## Mitogen-activated protein kinase HOG1 (HOG1), Candida albicans [Q92207]

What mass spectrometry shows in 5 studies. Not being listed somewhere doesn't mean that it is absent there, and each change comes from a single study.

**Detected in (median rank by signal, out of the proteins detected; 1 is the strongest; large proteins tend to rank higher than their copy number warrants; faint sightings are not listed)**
* cultured cells | #1500 of 3600 (3 studies, 670 to 1800)
* bone marrow-derived macrophages (Mus musculus with Candida albicans) | #2900 of 9300 (1 study)

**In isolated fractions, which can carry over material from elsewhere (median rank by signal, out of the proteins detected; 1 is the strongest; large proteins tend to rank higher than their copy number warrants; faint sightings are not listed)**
* cultured cells, mitochondria | #540 of 2000 (1 study)